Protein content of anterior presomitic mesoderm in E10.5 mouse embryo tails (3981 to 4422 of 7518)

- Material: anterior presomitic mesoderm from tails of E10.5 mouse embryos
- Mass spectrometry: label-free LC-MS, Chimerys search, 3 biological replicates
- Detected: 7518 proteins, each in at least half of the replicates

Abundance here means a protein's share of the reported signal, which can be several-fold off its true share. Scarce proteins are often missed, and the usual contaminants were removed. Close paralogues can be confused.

gene,description,amount (ppm)
Dmxl1,DmX-like protein 1,13
Tax1bp3,Tax1-binding protein 3,13
Mrpl49,Large ribosomal subunit protein mL49,13
Ccdc8,Coiled-coil domain-containing protein 8 homolog,13
Ggps1,Putative uncharacterized protein,13
Asb6,Putative uncharacterized protein,13
Vezf1,Vascular endothelial zinc finger 1,13
Aldh3a2,Aldehyde dehydrogenase,13
Cd151,CD151 antigen,13
Git2,ARF GTPase-activating protein GIT2,13
Taf10,Transcription initiation factor TFIID subunit 10,13
Cfap36,Cilia- and flagella-associated protein 36,13
Vps50,Syndetin,13
Hmg20b,SWI/SNF-related matrix-associated actin-dependent regulator of chromatin subfamily E member 1-related,13
Rbms2,"RNA-binding motif, single-stranded-interacting protein 2",13
Cox6a1,"Cytochrome c oxidase subunit 6A, mitochondrial",13
Mpp1,"Membrane protein, palmitoylated",13
Rwdd4,RWD domain-containing protein 4,13
Utp23,rRNA-processing protein UTP23 homolog,13
Fhip2a,FHF complex subunit HOOK interacting protein 2A,13
Kat14,Cysteine-rich protein 2-binding protein,13
Rictor,Rapamycin-insensitive companion of mTOR,13
Riok3,Putative uncharacterized protein,13
Nenf,Neudesin,13
Gpx3,Glutathione peroxidase 3,13
Hs2st1,Heparan sulfate 2-O-sulfotransferase 1,13
Vps4a,Putative uncharacterized protein,13
Sh3kbp1,SH3 domain-containing kinase-binding protein 1,13
Znf609,Zinc finger protein 609,13
Acp2,Lysosomal acid phosphatase,13
Ubxn4,"UBX domain containing 2, isoform CRA_a",13
Nfxl1,"Nuclear transcription factor, X-box-binding-like 1",13
Atg2b,Autophagy-related protein 2 homolog B,13
Srek1,Splicing regulatory glutamine/lysine-rich protein 1,13
Lmo4,LIM domain transcription factor LMO4,13
Lrrc58,Leucine-rich repeat-containing protein 58,13
Map2k3,Putative uncharacterized protein,13
LOC72520,LOC72520 protein,13
Ppp1r21,Protein phosphatase 1 regulatory subunit 21,13
Etv6,Transcription factor ETV6,13
Hsd11b2,11-beta-hydroxysteroid dehydrogenase type 2,13
Mrps6,Small ribosomal subunit protein bS6m,13
Lamtor1,Ragulator complex protein LAMTOR1,13
Dapk3,"Death-associated kinase 3, isoform CRA_a",13
Aldh1b1,"Aldehyde dehydrogenase X, mitochondrial",13
Ppp3r1,Calcineurin subunit B type 1,13
Mga,MAX gene-associated protein,13
Alkbh6,Probable RNA/DNA demethylase ALKBH6,13
Nsmce4a,"MCG1618, isoform CRA_c",13
Bud13,BUD13 homolog,13
Kctd1,BTB/POZ domain-containing protein KCTD1,13
Aar2,Protein AAR2 homolog,13
Slc1a4,Amino acid transporter,13
Tmem41b,Transmembrane protein 41B,13
Nme3,Nucleoside diphosphate kinase 3,13
Snf8,Vacuolar-sorting protein SNF8,13
Xpnpep3,Xaa-Pro aminopeptidase 3,13
Hmgn1,Non-histone chromosomal protein HMG-14,13
Acp6,Lysophosphatidic acid phosphatase type 6,13
Ago1,Protein argonaute-1,13
Gpam,MKIAA1560 protein,13
Ppil3,Peptidyl-prolyl cis-trans isomerase-like 3,13
Khdc4,KH homology domain-containing protein 4,12
Dph2,2-(3-amino-3-carboxypropyl)histidine synthase subunit 2,12
Naa20,"N-acetyltransferase 5 (ARD1 homolog, S. cerevisiae), isoform CRA_a",12
Cirbp,Cold-inducible RNA-binding protein,12
Pias2,E3 SUMO-protein ligase PIAS2,12
Mocs3,Adenylyltransferase and sulfurtransferase MOCS3,12
Dync2li1,Cytoplasmic dynein 2 light intermediate chain 1,12
Arrb2,"Arrestin, beta 2",12
Sdf4,45 kDa calcium-binding protein,12
Znf568,Zinc finger protein 568,12
Terf2ip,Telomeric repeat-binding factor 2-interacting protein 1,12
Tnrc6a,Trinucleotide repeat-containing gene 6A protein,12
Spdl1,Protein Spindly,12
Nsun5,28S rRNA (cytosine-C(5))-methyltransferase,12
Chchd4,Mitochondrial intermembrane space import and assembly protein 40,12
Ntan1,Protein N-terminal asparagine amidohydrolase,12
Ythdc2,3'-5' RNA helicase YTHDC2,12
Mavs,Mitochondrial antiviral-signaling protein,12
Ethe1,"Persulfide dioxygenase ETHE1, mitochondrial",12
Ubac2,Ubiquitin-associated domain-containing protein 2,12
Pnisr,Arginine/serine-rich protein PNISR,12
Ift140,Intraflagellar transport protein 140 homolog,12
Mff,Uncharacterized protein,12
Abitram,Protein Abitram,12
Dhrs7b,Dehydrogenase/reductase SDR family member 7B,12
Meox1,Homeobox protein MOX-1,12
Cdc45,Cell division cycle 45 homolog (S. cerevisiae)-like,12
Gins2,DNA replication complex GINS protein PSF2,12
Naa16,"N-alpha-acetyltransferase 16, NatA auxiliary subunit",12
Csnk1g3,Casein kinase I isoform gamma-3,12
Tpp1,Tripeptidyl-peptidase 1,12
Kyat3,Kynurenine--oxoglutarate transaminase 3,12
Casp7,Caspase-7,12
Acbd6,Acyl-Coenzyme A binding domain containing 6,12
Gyg,Glycogenin,12
Ubr3,E3 ubiquitin-protein ligase UBR3,12
Zfp91,E3 ubiquitin-protein ligase ZFP91,12
COX1,Cytochrome c oxidase subunit 1,12
Gid8,Glucose-induced degradation protein 8 homolog,12
Gosr2,Golgi SNAP receptor complex member 2,12
Septin5,Septin-5,12
Ubn2,Ubinuclein-2,12
Itga1,Integrin alpha-1,12
Tyw1,S-adenosyl-L-methionine-dependent tRNA 4-demethylwyosine synthase TYW1,12
Dipk1b,Divergent protein kinase domain 1B,12
Sec24a,Protein transport protein Sec24A,12
Evl,Ena/VASP-like protein,12
Mcam,Cell surface glycoprotein MUC18,12
Med27,Mediator of RNA polymerase II transcription subunit 27,12
Ppp2r5a,Putative uncharacterized protein,12
Gprasp1,G-protein coupled receptor-associated sorting protein 1,12
Polr1f,TWIST neighbor,12
Agl,"Amylo-1,6-glucosidase, 4-alpha-glucanotransferase",12
Trim56,E3 ubiquitin-protein ligase TRIM56,12
Papolg,Poly(A) polymerase gamma,12
Med4,Mediator of RNA polymerase II transcription subunit 4,12
Cnot4,CCR4-NOT transcription complex subunit 4,12
Dzip3,E3 ubiquitin-protein ligase DZIP3,12
Mrpl48,"39S ribosomal protein L48, mitochondrial",12
Znf281,Zinc finger protein 281,12
Lrp2,Low-density lipoprotein receptor-related protein 2,12
Dusp12,Dual specificity protein phosphatase 12,12
Gstm2,Glutathione S-transferase Mu 2,12
Q922M7,Ashwin,12
Mrrf,"Ribosome-recycling factor, mitochondrial",12
Limk2,LIM domain kinase 2,12
Ppt2,Lysosomal thioesterase PPT2,12
Rmnd5a,E3 ubiquitin-protein ligase RMND5A,12
Chmp7,Charged multivesicular body protein 7,12
Tbcel,Tubulin-specific chaperone cofactor E-like protein,12
Heatr5b,HEAT repeat-containing protein 5B,12
Pggt1b,"Protein geranylgeranyltransferase type I, beta subunit",12
9530068E07Rik,Keratinocyte-associated transmembrane protein 2,12
Washc1,WASH complex subunit 1,12
Rell1,RELT-like protein 1,12
Pdzd8,PDZ domain-containing protein 8,12
Ankrd13a,Ankyrin repeat domain-containing protein 13A,12
Dach1,Dachshund homolog 1,12
Cast,Calpastatin,12
B3galt6,"Beta-1,3-galactosyltransferase 6",12
Endod1,MKIAA0830 protein,12
Iqsec1,IQ motif and SEC7 domain-containing protein 1,12
Sel1l,MKIAA4137 protein,12
Polr2j,DNA-directed RNA polymerase II subunit RPB11,12
Ptpn13,"Protein tyrosine phosphatase, non-receptor type 13",12
Kbtbd11,Kelch repeat and BTB domain-containing protein 11,12
Dll1,Delta-like protein 1,12
Pi4ka,Uncharacterized protein,12
Cactin,Splicing factor Cactin,12
Bola1,BolA-like protein 1,12
Afg3l1,Mitochondrial inner membrane m-AAA protease component AFG3L1,12
Tbxt,T-box transcription factor T,12
Cd276,CD276 antigen,12
Arxes1,Adipocyte-related X-chromosome expressed sequence 1,12
Mpdu1,Mannose-P-dolichol utilization defect 1,12
Cep43,Centrosomal protein 43,12
Elp5,Elongator complex protein 5,12
Eya3,Eyes absent homolog,12
Cog2,Conserved oligomeric Golgi complex subunit 2,12
Rsl24d1,Probable ribosome biogenesis protein RLP24,12
Snx4,Sorting nexin-4,12
Sypl,MARVEL domain-containing protein,12
Mmgt1,ER membrane protein complex subunit 5,12
Gpn3,GPN-loop GTPase 3,12
Inpp5f,Phosphatidylinositide phosphatase SAC2,12
Cdan1,Codanin-1,12
Tango6,Transport and Golgi organization protein 6 homolog,12
Asrgl1,Isoaspartyl peptidase/L-asparaginase,12
Rufy3,Protein RUFY3,12
Atpaf1,ATP synthase mitochondrial F1 complex assembly factor 1,12
Rnf31,Putative Ariadne-like ubiquitin ligase PAUL,12
Fsaf1,40S small subunit processome assembly factor 1,12
Appl2,Putative uncharacterized protein,12
Scamp1,Secretory carrier-associated membrane protein,12
Mrps18a,"28S ribosomal protein S18a, mitochondrial",12
Cgn,Cingulin,12
Eif2ak4,eIF-2-alpha kinase GCN2,12
Spice1,Spindle and centriole-associated protein 1,12
Zfp706,Zinc finger protein 706,12
Snupn,Snurportin-1,12
gag-pro-pol,Gag-pro-pol polyprotein,12
Abl1,Tyrosine-protein kinase,12
Dnajc21,DnaJ homolog subfamily C member 21,11
Extl2,Putative uncharacterized protein,11
Ripor1,Rho family-interacting cell polarization regulator 1,11
Rp2,Protein XRP2,11
Ints12,Integrator complex subunit 12,11
Chek2,Serine/threonine-protein kinase Chk2,11
Fignl2,Fidgetin-like protein 2,11
Ndrg2,Protein NDRG2,11
Nsmce1,"Non-SMC element 1 homolog (S. cerevisiae), isoform CRA_b",11
Timm21,Mitochondrial import inner membrane translocase subunit Tim21,11
Heatr5a,HEAT repeat-containing protein 5A,11
Ccnd1,G1/S-specific cyclin-D1,11
Prorsd1,Prolyl-tRNA synthetase associated domain-containing protein 1,11
Dffa,DNA fragmentation factor subunit alpha,11
Scaf1,"Splicing factor, arginine/serine-rich 19",11
Igf2,Insulin-like growth factor 2,11
Rev1,DNA repair protein REV1,11
Phrf1,PHD and RING finger domain-containing protein 1,11
Stat5b,Signal transducer and activator of transcription 5B,11
Mvb12b,Multivesicular body subunit 12B,11
Rbpms,RNA-binding protein with multiple splicing,11
Cdkn2aipnl,CDKN2AIP N-terminal-like protein,11
Alg11,Mannosyltransferase IV(V),11
Cdebp,CDE1-binding protein CDEBP,11
Palm3,Paralemmin-3,11
Syf2,Pre-mRNA-splicing factor SYF2,11
Stra6,Stimulated by retinoic acid gene 6 protein,11
Uqcc2,Ubiquinol-cytochrome c reductase complex assembly factor 2,11
Ncoa6,Nuclear receptor coactivator 6,11
Kat8,Histone acetyltransferase KAT8,11
Chmp6,Charged multivesicular body protein 6,11
Dxo,"DOM-3 homolog Z (C. elegans), isoform CRA_a",11
Fdx1,"Adrenodoxin, mitochondrial",11
Tacc2,Putative uncharacterized protein,11
Nradd,Death domain-containing membrane protein NRADD,11
Pura,Transcriptional activator protein Pur-alpha,11
Mtfr1l,Mitochondrial fission regulator 1-like,11
Chn1,N-chimaerin,11
Cript,Cysteine-rich PDZ-binding protein,11
Med19,Mediator of RNA polymerase II transcription subunit 19,11
Map3k20,Mitogen-activated protein kinase kinase kinase 20,11
Rnf126,Putative uncharacterized protein,11
Vps41,Vacuolar protein sorting-associated protein 41 homolog,11
Plg,Plasminogen,11
Ppt1,Palmitoyl-protein thioesterase,11
Gemin7,Gem-associated protein 7,11
Nudt4,Diphosphoinositol polyphosphate phosphohydrolase 2,11
Dctn6,Dynactin subunit 6,11
Ric8b,Chaperone Ric-8B,11
Gga3,ADP-ribosylation factor-binding protein GGA3,11
Fem1b,Protein fem-1 homolog B,11
Spock2,Testican-2,11
Ercc2,General transcription and DNA repair factor IIH helicase subunit XPD,11
Cbr4,3-oxoacyl-[acyl-carrier-protein] reductase,11
Yju2,Splicing factor YJU2,11
Syvn1,E3 ubiquitin-protein ligase synoviolin,11
Msmo1,Methylsterol monooxygenase 1,11
Arpin,Arpin,11
Neu1,"Neuraminidase 1, isoform CRA_a",11
Edrf1,Erythroid differentiation-related factor 1,11
Eml3,Echinoderm microtubule-associated protein-like 3,11
Mapk9,Mitogen-activated protein kinase,11
Dixdc1,Dixin,11
Fblim1,Filamin-binding LIM protein 1,11
Klhl11,Kelch-like 11 (Drosophila),11
Tgfbr1,Receptor protein serine/threonine kinase,11
Mrps14,Small ribosomal subunit protein uS14m,11
Trappc1,"Trafficking protein particle complex 1, isoform CRA_b",11
Tubb2a,Tubulin beta-2A chain,11
Myl9,Myosin regulatory light polypeptide 9,11
Cecr2,Chromatin remodeling regulator CECR2,11
Tjap1,Tight junction-associated protein 1,11
Fgd1,"FYVE, RhoGEF and PH domain-containing protein 1",11
Zdhhc13,Palmitoyltransferase ZDHHC13,11
Hspa4l,Heat shock 70 kDa protein 4L,11
Tmem132a,Transmembrane protein 132A,11
Slc35b2,Putative uncharacterized protein,11
Cdh11,Cadherin-11,11
Carmil1,F-actin-uncapping protein LRRC16A,11
Hpx,Hemopexin,11
Cap2,Adenylyl cyclase-associated protein 2,11
Rusf1,CDNA sequence BC017158,11
Poglut3,Protein O-glucosyltransferase 3,11
Aven,Cell death regulator Aven,11
Gpt2,Alanine aminotransferase 2,11
Grn,Granulins,11
Camk1,Calcium/calmodulin-dependent protein kinase I,11
Lman2l,"Lectin, mannose-binding 2-like, isoform CRA_b",11
Q8C5K5,Uncharacterized protein CXorf38 homolog,11
Rp9,Retinitis pigmentosa 9 protein,11
Tbc1d9b,TBC1 domain family member 9B,11
Dennd6a,Protein DENND6A,11
Arfip2,Arfaptin-2,11
Tut7,Terminal uridylyltransferase 7,11
Ptges2,Prostaglandin E synthase 2,11
Gmeb2,Glucocorticoid modulatory element-binding protein 2,11
Eef1akmt2,EEF1A lysine methyltransferase 2,11
Mtmr3,"Phosphatidylinositol-3,5-bisphosphate 3-phosphatase MTMR3",11
Mgat2,Putative uncharacterized protein,11
Ehd2,EH domain-containing protein 2,11
Tom1,Putative uncharacterized protein,11
Vipas39,Spermatogenesis-defective protein 39 homolog,11
Mrpl53,Large ribosomal subunit protein mL53,11
Coq6,"Ubiquinone biosynthesis monooxygenase COQ6, mitochondrial",11
Armh3,Armadillo-like helical domain-containing protein 3,11
Med22,Mediator of RNA polymerase II transcription subunit 22,11
Cyb5r1,NADH-cytochrome b5 reductase 1,11
Casp8,Caspase-8,11
Exosc3,Uncharacterized protein,11
Alms1,Alstrom syndrome protein 1 homolog,11
Trmt10a,tRNA methyltransferase 10 homolog A,11
Fut11,Fucosyltransferase 11,11
Clspn,Claspin,11
Sirt2,NAD-dependent protein deacetylase sirtuin-2,11
Fdxr,"NADPH:adrenodoxin oxidoreductase, mitochondrial",11
Kdm6a,Lysine-specific demethylase 6A,11
Pde6d,"Retinal rod rhodopsin-sensitive cGMP 3',5'-cyclic phosphodiesterase subunit delta",11
Qrsl1,"Glutamyl-tRNA(Gln) amidotransferase subunit A, mitochondrial",11
Tcf20,Transcription factor 20,11
Haus8,HAUS augmin-like complex subunit 8,11
Aida,"Axin interactor, dorsalization-associated protein",11
Bnip1,Vesicle transport protein SEC20,11
Ndufa3,NADH dehydrogenase [ubiquinone] 1 alpha subcomplex subunit 3,11
Smg7,Nonsense-mediated mRNA decay factor SMG7,11
Pms2,Mismatch repair endonuclease PMS2,11
Gstk1,Glutathione S-transferase kappa 1,11
Recql,ATP-dependent DNA helicase Q1,11
Derpc,Decreased expression in renal and prostate cancer protein,11
Npepl1,Putative uncharacterized protein,11
Wdr89,WD repeat-containing protein 89,11
Sco1,"Protein SCO1 homolog, mitochondrial",11
Katna1,Katanin p60 ATPase-containing subunit A1,11
Wbp2,Putative uncharacterized protein,11
Lin28b,Protein lin-28 homolog B,11
Homer1,Homer protein homolog 1,11
Nrm,Nurim,11
Clcn5,H(+)/Cl(-) exchange transporter 5,11
Stam2,Signal transducing adapter molecule 2,11
Zbed6,Zinc finger BED domain-containing protein 6,11
Srfbp1,Serum response factor-binding protein 1,11
Nkap,NF-kappa-B-activating protein,11
Atad5,ATPase family AAA domain-containing protein 5,11
Gon4l,GON-4-like protein,11
Gabpb1,GA-binding protein subunit beta-1,10
Abi2,Abi2 protein,10
Frmd4a,FERM domain-containing protein 4A,10
Gm20671,Uncharacterized protein,10
Ccdc85c,Coiled-coil domain-containing protein 85C,10
Gabarap,"Gamma-aminobutyric acid receptor associated protein, isoform CRA_c",10
Pdzrn3,E3 ubiquitin-protein ligase PDZRN3,10
Srcap,Snf2-related CREBBP activator protein,10
Ptcd1,Putative uncharacterized protein,10
Celsr1,Cadherin EGF LAG seven-pass G-type receptor 1,10
Rrp36,Ribosomal RNA-processing protein 36 homolog,10
Armcx2,Armadillo repeat-containing X-linked protein 2,10
Fyco1,FYVE and coiled-coil domain-containing protein 1,10
Wdr7,WD repeat-containing protein 7,10
Sapcd2,Suppressor APC domain-containing protein 2,10
Dag1,Dystroglycan 1,10
Tceal3,Transcription elongation factor A protein-like 3,10
Igfbp4,Insulin-like growth factor-binding protein 4,10
Dll3,Delta-like protein 3,10
Selenot,Thioredoxin reductase-like selenoprotein T,10
Ctu1,Cytoplasmic tRNA 2-thiolation protein 1,10
Slc12a4,Solute carrier family 12 member 4,10
Znf521,Zinc finger protein 521,10
Paxip1,PAX-interacting protein 1,10
Pdpk1,3-phosphoinositide-dependent protein kinase 1,10
Rexo2,Putative uncharacterized protein,10
Slc25a51,Solute carrier family 25 member 51,10
Eif1ad,Probable RNA-binding protein EIF1AD,10
Efnb1,"Ephrin B1, isoform CRA_a",10
Mt1,Metallothionein-1,10
Insr,Tyrosine-protein kinase receptor,10
Mier1,Mesoderm induction early response protein 1,10
Tfdp1,"MCG3705, isoform CRA_c",10
Firrm,FIGNL1-interacting regulator of recombination and mitosis,10
Cdca7l,Cell division cycle-associated 7-like protein,10
Fndc3c1,Fibronectin type III domain containing protein 3C1,10
Dcbld2,"Discoidin, CUB and LCCL domain-containing protein 2",10
Med29,Mediator of RNA polymerase II transcription subunit 29,10
Agap1,"Arf-GAP with GTPase, ANK repeat and PH domain-containing protein 1",10
Rnf220,E3 ubiquitin-protein ligase Rnf220,10
Prmt9,Putative protein arginine N-methyltransferase 9,10
Ech1,"Delta(3,5)-Delta(2,4)-dienoyl-CoA isomerase, mitochondrial",10
Man2b1,Lysosomal alpha-mannosidase,10
Edem3,"alpha-1,2-Mannosidase",10
Mecp2,Methyl-CpG-binding protein 2,10
Plscr1,Phospholipid scramblase 1,10
Sting1,Stimulator of interferon genes protein,10
Sin3b,Putative uncharacterized protein,10
Gm49948,Immunoglobulin superfamily member 5,10
Ppp2r2d,Serine/threonine-protein phosphatase 2A 55 kDa regulatory subunit B delta isoform,10
Htra2,Putative uncharacterized protein,10
Fndc3a,Fibronectin type-III domain-containing protein 3A,10
Tomm5,Mitochondrial import receptor subunit TOM5 homolog,10
Itpk1,Inositol-tetrakisphosphate 1-kinase,10
Ing4,Inhibitor of growth protein 4,10
Bin3,Putative uncharacterized protein,10
Ammecr1l,Putative uncharacterized protein,10
mKIAA0687,MKIAA0687 protein,10
Sp1,Transcription factor Sp1,10
Gulp1,PTB domain-containing engulfment adapter protein 1,10
Zng1,Zinc-regulated GTPase metalloprotein activator 1,10
Kdm4a,Lysine-specific demethylase 4A,10
Arvcf,Splicing regulator ARVCF,10
Hoxd13,Homeobox protein Hox-D13,10
Bend3,BEN domain-containing protein 3,10
Dnajb6,DnaJ homolog subfamily B member 6,10
Spen,Msx2-interacting protein,10
Mrpl55,Large ribosomal subunit protein mL55,10
Commd5,COMM domain-containing protein 5,10
Fpgs,"Folylpolyglutamate synthase, mitochondrial",10
Dmtn,Dematin,10
Serpina1a,Alpha-1-antitrypsin 1-1,9.9
Helb,DNA helicase B,9.9
Serpina3k,Serine protease inhibitor A3K,9.9
Men1,Menin,9.9
Pkn1,Serine/threonine-protein kinase N1,9.9
Peg10,Retrotransposon-derived protein PEG10,9.9
Hoxb1,Homeobox protein Hox-B1,9.9
Vma22,Vacuolar ATPase assembly protein VMA22,9.9
Mcu,"Calcium uniporter protein, mitochondrial",9.9
Senp1,Sentrin-specific protease 1,9.9
ND5,NADH-ubiquinone oxidoreductase chain 5,9.9
Mcm10,Protein MCM10 homolog,9.9
Alg5,Putative uncharacterized protein,9.8
Kiaa2013,Uncharacterized protein KIAA2013,9.8
2210016L21Rik,RIKEN cDNA 2210016L21 gene,9.8
Atg3,Ubiquitin-like-conjugating enzyme ATG3,9.8
Elf2,ETS-related transcription factor Elf-2,9.8
Ptpn14,Tyrosine-protein phosphatase non-receptor type 14,9.8
Sar1b,Small COPII coat GTPase SAR1B,9.8
Afap1l1,Actin filament-associated protein 1-like 1,9.8
Wwc1,Protein KIBRA,9.8
Mtmr4,"Phosphatidylinositol-3,5-bisphosphate 3-phosphatase MTMR4",9.8
Nudt14,Uridine diphosphate glucose pyrophosphatase NUDT14,9.8
Igsf3,Immunoglobulin superfamily member 3,9.7
Mib1,Mib1 protein,9.7
Fbxo3,F-box only protein 3,9.7
Znf280c,Zinc finger protein 280C,9.7
Thap11,THAP domain-containing protein 11,9.7
Chmp2a,Charged multivesicular body protein 2a,9.7
Arhgap31,CDC42 GTPase-activating protein,9.7
H2-Ke6,"H2-K region expressed gene 6, isoform CRA_a",9.7
Q8C9M6,Large ribosomal subunit protein bL33m,9.7
Mgst1,Microsomal glutathione S-transferase 1,9.6
Ice1,Little elongation complex subunit 1,9.6
Ess2,"Expressed sequence 2 embryonic lethal, isoform CRA_a",9.6
Fam193b,Protein FAM193B,9.6
Aasdhppt,L-aminoadipate-semialdehyde dehydrogenase-phosphopantetheinyl transferase,9.6
Zscan21,Zinc finger and SCAN domain-containing protein 21,9.6
Ncs1,Neuronal calcium sensor 1,9.6
Tbl1xr1,F-box-like/WD repeat-containing protein TBL1XR1,9.6
Sqle,Squalene monooxygenase,9.6
Vps26c,Vacuolar protein sorting-associated protein 26C,9.5
Spag5,Sperm-associated antigen 5,9.5
Pcyt2,Ethanolamine-phosphate cytidylyltransferase,9.5